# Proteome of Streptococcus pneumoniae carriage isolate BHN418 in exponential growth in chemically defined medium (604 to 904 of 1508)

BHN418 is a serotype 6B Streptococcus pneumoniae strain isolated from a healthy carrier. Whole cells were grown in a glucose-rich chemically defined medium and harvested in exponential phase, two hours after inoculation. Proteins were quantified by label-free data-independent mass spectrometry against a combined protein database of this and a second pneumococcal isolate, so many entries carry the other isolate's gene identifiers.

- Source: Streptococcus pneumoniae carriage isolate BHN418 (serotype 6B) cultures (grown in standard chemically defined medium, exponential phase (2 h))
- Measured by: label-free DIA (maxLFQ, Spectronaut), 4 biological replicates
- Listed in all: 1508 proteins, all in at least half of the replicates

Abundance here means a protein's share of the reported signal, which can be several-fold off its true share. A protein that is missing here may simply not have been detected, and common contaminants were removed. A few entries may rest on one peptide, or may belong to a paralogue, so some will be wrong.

rank	id	name	amount (ppm)
604	BHN100_00575	hypothetical protein	150
605	BHN100_01188	hypothetical protein	150
606	BHN100_00909	N-acetylgalactosamine-6-phosphate deacetylase	150
607	BHN100_00719	putative amino-acid permease protein YxeN	150
608	BHN100_01895	Arginine-binding extracellular protein ArtP	150
609	BHN100_01898	hypothetical protein	150
610	BHN100_00855	Aminodeoxychorismate/anthranilate synthase component 2	150
611	BHN100_00183	Putative bifunctional phosphatase/peptidyl-prolyl cis-trans isomerase	150
612	BHN100_00069	hypothetical protein	150
613	BHN418_00575	hypothetical protein	150
614	BHN100_00538	DNA repair protein RadA	150
615	BHN100_00993	Phenylalanine--tRNA ligase alpha subunit	150
616	BHN100_00311	putative oxidoreductase	150
617	BHN100_00169	Calcium-transporting ATPase 1	140
618	BHN418_02072	Transcriptional regulatory protein DesR	140
619	BHN100_00204	hypothetical protein	140
620	BHN100_00437	hypothetical protein	140
621	BHN100_00280	hypothetical protein	140
622	BHN100_01322	Bis(5'-nucleosyl)-tetraphosphatase, symmetrical	140
623	BHN100_01802	Ribonucleoside-diphosphate reductase 2 subunit beta	140
624	BHN100_00502	hypothetical protein	140
625	BHN100_00155	2-iminobutanoate/2-iminopropanoate deaminase	140
626	BHN100_00177	Aspartate aminotransferase	140
627	BHN100_01461	Riboflavin biosynthesis protein RibBA	140
628	BHN100_00577	ATP-dependent Clp protease ATP-binding subunit ClpE	140
629	BHN100_01316	Putative competence-damage inducible protein	140
630	BHN100_01984	Transcriptional regulatory protein LiaR	140
631	BHN100_00857	Indole-3-glycerol phosphate synthase	140
632	BHN100_02076	putative manganese/zinc-exporting P-type ATPase	140
633	BHN100_00207		140
634	BHN100_02004	3-oxoacyl-[acyl-carrier-protein] synthase 3	140
635	BHN100_01147	Carboxynorspermidine synthase	140
636	BHN100_01743	Methionine--tRNA ligase	140
637	BHN100_00498	Ribulose-5-phosphate reductase	140
638	BHN100_01995	Endonuclease MutS2	140
639	BHN100_02069	Rhomboid protease GluP	130
640	BHN100_01981	Isopentenyl-diphosphate delta-isomerase	130
641	BHN100_01112	Accessory gene regulator A	130
642	BHN100_01580	putative ribosomal protein YlxQ	130
643	BHN100_00099	Phosphate acetyltransferase	130
644	BHN100_00728	hypothetical protein	130
645	BHN100_00108	Phosphoglycolate phosphatase	130
646	BHN100_00055	hypothetical protein	130
647	BHN100_00877	hypothetical protein	130
648	BHN100_00014	hypothetical protein	130
649	BHN100_01858	Multidrug resistance protein NorM	130
650	BHN100_02006	Nitronate monooxygenase	130
651	BHN100_01545	Alkanal monooxygenase alpha chain	130
652	BHN100_00002	hypothetical protein	130
653	BHN100_00899	Phosphoglycolate phosphatase	130
654	BHN100_01785	Coenzyme A biosynthesis bifunctional protein CoaBC	130
655	BHN418_01295	Vitamin B12 import ATP-binding protein BtuD	130
656	BHN100_00158	putative cell division protein WhiA	130
657	BHN100_01078	Heat shock protein 15	130
658	BHN100_00760	Ribonuclease R	130
659	BHN418_00128	hypothetical protein	130
660	BHN100_01241	D-alanyl carrier protein	130
661	BHN100_00681	ATP synthase epsilon chain	130
662	BHN100_01017	hypothetical protein	130
663	BHN100_00393	Recombination protein RecR	130
664	BHN100_00366	Diphtheria toxin repressor	130
665	BHN100_00386	Pyridoxal phosphate homeostasis protein	130
666	BHN100_00256	Lipid II:glycine glycyltransferase	130
667	BHN100_00503	Carbamoyl-phosphate synthase large chain	120
668	BHN100_02014	Acetyl-coenzyme A carboxylase carboxyl transferase subunit alpha	120
669	BHN100_01776	hypothetical protein	120
670	BHN100_00947	hypothetical protein	120
671	BHN100_00991	Phenylalanine--tRNA ligase beta subunit	120
672	BHN100_01710	Cysteine desulfurase SufS	120
673	BHN418_01778	hypothetical protein	120
674	BHN100_01120	Tryptophan--tRNA ligase 2	120
675	BHN100_01154	HTH-type transcriptional regulator CysB	120
676	BHN100_01278	putative ABC transporter ATP-binding protein YknY	120
677	BHN100_01816	Pullulanase	120
678	BHN100_01411	Glycine/sarcosine N-methyltransferase	120
679	BHN100_01950	tRNA uridine 5-carboxymethylaminomethyl modification enzyme MnmG	120
680	BHN100_00676	ATP synthase subunit b	120
681	BHN100_01169	Methylenetetrahydrofolate--tRNA-(uracil-5-)-methyltransferase TrmFO	120
682	BHN100_02007	Malonyl CoA-acyl carrier protein transacylase	120
683	BHN100_01491	30S ribosomal protein S19	120
684	BHN100_00084	hypothetical protein	120
685	BHN100_00765		120
686	BHN100_01921	Phosphoribosylamine--glycine ligase	120
687	BHN100_01558	Penicillin-binding protein 1F	120
688	BHN100_01433	Cell division protein DivIB	120
689	BHN100_01726	Type I restriction enzyme EcoKI M protein	120
690	BHN100_00614	Protein GrpE	110
691	BHN100_00682	6-phosphogluconolactonase	110
692	BHN100_00874	hypothetical protein	110
693	BHN100_00389	hypothetical protein	110
694	BHN100_00732	HTH-type transcriptional repressor YvoA	110
695	BHN100_02035	L-cystine transport system permease protein YecS	110
696	BHN100_01289	Membrane protein insertase YidC 2	110
697	BHN100_00364	Putative HTH-type transcriptional regulator YwnA	110
698	BHN418_00540	hypothetical protein	110
699	BHN100_01282	Ribulose-phosphate 3-epimerase	110
700	BHN100_01366	Holo-[acyl-carrier-protein] synthase	110
701	BHN100_00460	Oxygen-independent coproporphyrinogen-III oxidase-like protein	110
702	BHN100_00172	hypothetical protein	110
703	BHN100_00359	Threonine--tRNA ligase	110
704	BHN100_02087	Cyclic-di-AMP phosphodiesterase GdpP	110
705	BHN100_01324	Arginine repressor	110
706	BHN100_00394	Penicillin-binding protein 2B	110
707	BHN100_00677	ATP synthase subunit delta	110
708	BHN100_00745	hypothetical protein	110
709	BHN100_00351	tRNA (adenine(22)-N(1))-methyltransferase	110
710	BHN100_01660	Hydroxymethylpyrimidine/phosphomethylpyrimidine kinase	110
711	BHN100_00578	hypothetical protein	110
712	BHN100_00519	Putative phosphatase	110
713	BHN100_00684	Beta-barrel assembly-enhancing protease	110
714	BHN100_00435	Alpha-amylase	110
715	BHN100_00418	hypothetical protein	110
716	BHN100_00531	DNA polymerase I	110
717	BHN100_01841	Phosphate regulon transcriptional regulatory protein PhoB	110
718	BHN100_01894	Macrolide export ATP-binding/permease protein MacB	110
719	BHN100_01029	Glucose-6-phosphate isomerase	110
720	BHN100_01001	Lipid II isoglutaminyl synthase (glutamine-hydrolyzing) subunit MurT	110
721	BHN100_01127	CDP-diacylglycerol--glycerol-3-phosphate 3-phosphatidyltransferase	110
722	BHN100_00432	Ribosomal RNA large subunit methyltransferase I	110
723	BHN100_01753	DNA mismatch repair protein MutS	110
724	BHN100_01756	CutC-like protein	110
725	BHN100_01266	Putative bifunctional phosphatase/peptidyl-prolyl cis-trans isomerase	110
726	BHN100_01812	Glycogen biosynthesis protein GlgD	110
727	BHN100_01852	Tyrosine recombinase XerS	110
728	BHN100_00164	DegV domain-containing protein	110
729	BHN100_01978	Galactokinase	110
730	BHN100_02000	hypothetical protein	110
731	BHN100_00334	Ribose operon repressor	110
732	BHN100_01525	Glucitol operon repressor	110
733	BHN100_01328	Exodeoxyribonuclease 7 large subunit	110
734	BHN100_01054	hypothetical protein	110
735	BHN100_00112	hypothetical protein	110
736	BHN100_01465	DNA-3-methyladenine glycosylase 1	110
737	BHN418_01913	Type-2 restriction enzyme DpnII	110
738	BHN100_01415	Nicotinate-nucleotide adenylyltransferase	110
739	BHN100_00312	hypothetical protein	100
740	BHN100_00860	Tryptophan synthase alpha chain	100
741	BHN100_00825	HTH-type transcriptional regulator AdhR	100
742	BHN100_00982	Cysteine--tRNA ligase	100
743	BHN100_00748	hypothetical protein	100
744	BHN100_01794	Tagatose-6-phosphate kinase	100
745	BHN100_01853	Lipoate-protein ligase LplJ	100
746	BHN100_01036	DNA topoisomerase 4 subunit B	100
747	BHN100_00039	Hyaluronate lyase	100
748	BHN100_00210	Alpha-monoglucosyldiacylglycerol synthase	100
749	BHN100_01649	hypothetical protein	100
750	BHN100_01586	hypothetical protein	100
751	BHN100_01602	hypothetical protein	100
752	BHN100_01149	Agmatine deiminase	100
753	BHN100_00235	hypothetical protein	100
754	BHN100_00587	Purine nucleoside phosphorylase 1	99
755	BHN100_01388	Putative fructokinase	99
756	BHN100_00424	Shikimate kinase	99
757	BHN100_01172	Conserved virulence factor B	98
758	BHN100_00729	hypothetical protein	98
759	BHN100_01576	tRNA (guanine-N(7)-)-methyltransferase	98
760	BHN100_00369	Bifunctional (p)ppGpp synthase/hydrolase RelA	98
761	BHN418_01252	Immunoglobulin A1 protease	98
762	BHN100_01139	Glycerol kinase	97
763	BHN100_01019	30S ribosomal protein S1	97
764	BHN100_00508	hypothetical protein	96
765	BHN100_01713	D-alanyl-D-alanine carboxypeptidase DacA	96
766	BHN100_00419	Glycosyltransferase GlyG	96
767	BHN100_00261	L-cystine-binding protein TcyJ	96
768	BHN100_01125	putative zinc protease	95
769	BHN100_00184	General stress protein 13	95
770	BHN100_01581	Translation initiation factor IF-2	94
771	BHN100_00352	Calcium-transporting ATPase CtpE	94
772	BHN418_01852	hypothetical protein	94
773	BHN100_00557	hypothetical protein	94
774	BHN100_00150	DNA protection during starvation protein	94
775	BHN100_01965	hypothetical protein	94
776	BHN100_01238	High-affinity zinc uptake system ATP-binding protein ZnuC	94
777	BHN418_00537	Tyrosine-protein phosphatase CpsB	94
778	BHN100_01692	DEAD-box ATP-dependent RNA helicase CshB	94
779	BHN100_02028	Putative acetolactate synthase small subunit	93
780	BHN100_00511	Protease HtpX	93
781	BHN100_00859	Tryptophan synthase beta chain	93
782	BHN100_01295	Phosphopantetheine adenylyltransferase	93
783	BHN100_01243	D-alanine--D-alanyl carrier protein ligase	92
784	BHN100_01191	Peptide chain release factor 1	92
785	BHN100_01009	2-methoxy-6-polyprenyl-1,4-benzoquinol methylase, mitochondrial	92
786	BHN100_01734	hypothetical protein	91
787	BHN100_00320	Ribosomal protein L11 methyltransferase	91
788	BHN100_00146	Homoserine O-succinyltransferase	91
789	BHN100_00162	Phosphoglucosamine mutase	91
790	BHN100_01428	Aquaporin Z 2	91
791	BHN100_00764	Formamidopyrimidine-DNA glycosylase	90
792	BHN100_01820	putative ABC transporter ATP-binding protein YheS	90
793	BHN100_00975	Sensory transduction protein regX3	90
794	BHN100_00301	Aminodeoxychorismate synthase component 1	90
795	BHN100_01267	Putative universal stress protein	89
796	BHN100_00091	Bifunctional ligase/repressor BirA	89
797	BHN100_01155	Lipoprotein signal peptidase	89
798	BHN100_00292	Sodium, potassium, lithium and rubidium/H(+) antiporter	89
799	BHN100_00641	Trk system potassium uptake protein TrkA	89
800	BHN100_00192	Lipid II flippase MurJ	88
801	BHN100_00391	UDP-N-acetylmuramoyl-tripeptide--D-alanyl-D-alanine ligase	88
802	BHN100_00623	hypothetical protein	88
803	BHN100_00956	Ribosomal RNA small subunit methyltransferase H	87
804	BHN100_01674	Ferredoxin--NADP reductase	87
805	BHN100_00620	Purine nucleoside phosphoramidase	87
806	BHN100_00923	Membrane protein insertase MisCA	87
807	BHN100_00987	5-methyltetrahydropteroyltriglutamate--homocysteine methyltransferase	86
808	BHN100_01870	hypothetical protein	86
809	BHN100_01140	Alpha-glycerophosphate oxidase	86
810	BHN100_00713	Pyridoxal 5'-phosphate synthase subunit PdxT	85
811	BHN100_00238	Formate acetyltransferase	85
812	BHN100_00219	putative peptidoglycan glycosyltransferase FtsW	85
813	BHN100_01291	Putative TrmH family tRNA/rRNA methyltransferase	85
814	BHN100_00540	Deoxyuridine 5'-triphosphate nucleotidohydrolase	85
815	BHN100_01160	Pyrroline-5-carboxylate reductase	85
816	BHN100_01181	Fe(3+)-citrate-binding protein YfmC	85
817	BHN100_01014	Bacitracin export ATP-binding protein BceA	84
818	BHN100_01392	3-hydroxy-3-methylglutaryl-coenzyme A reductase	84
819	BHN418_01529	hypothetical protein	84
820	BHN100_00349	Hydrogen cyanide synthase subunit HcnC	84
821	BHN100_00264	hypothetical protein	84
822	BHN100_01722	Cysteine desulfurase IscS	83
823	BHN100_01284	hypothetical protein	83
824	BHN100_00854	Anthranilate synthase component 1	83
825	BHN100_00059	putative HTH-type transcriptional regulator	83
826	BHN100_01404	DNA-directed RNA polymerase subunit omega	83
827	BHN100_00125	PTS system sorbose-specific EIIC component	83
828	BHN100_00454	Fructose-1,6-bisphosphatase/inositol-1-monophosphatase	83
829	BHN100_00781	hypothetical protein	82
830	BHN100_02013	Acetyl-coenzyme A carboxylase carboxyl transferase subunit beta	82
831	BHN100_00075	Phosphate acyltransferase	82
832	BHN418_00328	hypothetical protein	82
833	BHN100_01974	Mid-cell-anchored protein Z	81
834	BHN100_00253	Single-stranded-DNA-specific exonuclease RecJ	81
835	BHN100_01274	Ribonuclease M5	81
836	BHN100_01778	hypothetical protein	81
837	BHN100_01677	Riboflavin biosynthesis protein RibD	80
838	BHN418_01135	hypothetical protein	80
839	BHN100_01485	Uridine kinase	80
840	BHN100_01920	Bifunctional purine biosynthesis protein PurH	79
841	BHN100_00555	hypothetical protein	79
842	BHN100_01414	hypothetical protein	79
843	BHN100_00700	scyllo-inositol 2-dehydrogenase (NADP(+))	79
844	BHN100_00257	Aminoacyltransferase FemA	79
845	BHN100_00826	Alcohol dehydrogenase	79
846	BHN100_01052	hypothetical protein	79
847	BHN100_01795	Tagatose 1,6-diphosphate aldolase	79
848	BHN100_01730	Xaa-Pro dipeptidyl-peptidase	78
849	BHN100_00441	Spermidine/putrescine import ATP-binding protein PotA	78
850	BHN100_00133	hypothetical protein	78
851	BHN100_01789	Sensor histidine kinase WalK	78
852	BHN100_02023	Peptide chain release factor 3	78
853	BHN100_00983	Mycothiol acetyltransferase	78
854	BHN100_00715	hypothetical protein	77
855	BHN100_00683	Sodium-lithium/proton antiporter	77
856	BHN100_00353	1-acyl-sn-glycerol-3-phosphate acyltransferase	77
857	BHN100_01914	Phosphoribosylaminoimidazole-succinocarboxamide synthase	77
858	BHN418_01320	hypothetical protein	76
859	BHN100_01148	Carboxynorspermidine/carboxyspermidine decarboxylase	76
860	BHN100_01711	Iron-sulfur cluster assembly scaffold protein IscU	76
861	BHN100_01844	Sulfate/thiosulfate import ATP-binding protein CysA	76
862	BHN100_02058	Alkaline phosphatase synthesis transcriptional regulatory protein PhoP	76
863	BHN100_00297	putative response regulatory protein	76
864	BHN100_00176	hypothetical protein	76
865	BHN100_00976	hypothetical protein	75
866	BHN100_02077	hypothetical protein	75
867	BHN100_00471	NH(3)-dependent NAD(+) synthetase	75
868	BHN100_00593	Pantothenate kinase	75
869	BHN100_01301	Magnesium and cobalt efflux protein CorC	75
870	BHN100_00147	DNA replication protein DnaD	75
871	BHN100_01768	Ribonuclease 3	75
872	BHN100_01695	hypothetical protein	75
873	BHN100_01657	hypothetical protein	75
874	BHN418_01915	Modification methylase DpnIIA	75
875	BHN100_01777	UvrABC system protein B	74
876	BHN100_00663	Cystathionine gamma-synthase/O-acetylhomoserine (thiol)-lyase	74
877	BHN100_00313	Bifunctional riboflavin kinase/FMN adenylyltransferase	74
878	BHN100_01748	Maltose transport system permease protein MalG	74
879	BHN100_00328	putative AAA domain-containing protein	74
880	BHN418_00370	hypothetical protein	73
881	BHN100_00554	Oxidoreductase YdhF	73
882	BHN100_00646	Energy-coupling factor transporter transmembrane protein EcfT	73
883	BHN100_00381	Isoleucine--tRNA ligase	73
884	BHN100_01949	hypothetical protein	73
885	BHN100_00647	tRNA (cytidine(34)-2'-O)-methyltransferase	73
886	BHN100_02059	Adaptive-response sensory-kinase SasA	73
887	BHN100_00274	Vitamin B12 import ATP-binding protein BtuD	73
888	BHN418_00643	hypothetical protein	72
889	BHN100_00702	Peptidoglycan-N-acetylglucosamine deacetylase	72
890	BHN100_02082	4-alpha-glucanotransferase	72
891	BHN100_01156	Ribosomal large subunit pseudouridine synthase D	72
892	BHN100_01150	N-carbamoyl-D-amino acid hydrolase	72
893	BHN100_00553	hypothetical protein	72
894	BHN100_00910	Alcohol dehydrogenase	71
895	BHN100_01159	Gamma-glutamyl phosphate reductase	71
896	BHN100_00645	Putative HMP/thiamine import ATP-binding protein YkoD	71
897	BHN100_01917	Phosphoribosylformylglycinamidine cyclo-ligase	71
898	BHN100_02020	Aspartyl/glutamyl-tRNA(Asn/Gln) amidotransferase subunit B	70
899	BHN100_00784	Histidine--tRNA ligase	70
900	BHN100_00412	putative ABC transporter ATP-binding protein	70
901	BHN100_00304	Glucokinase	70
902	BHN100_00610	putative type I restriction enzymeP M protein	69
903	BHN100_01787	Adenine DNA glycosylase	69
904	BHN100_01300	DNA-entry nuclease	69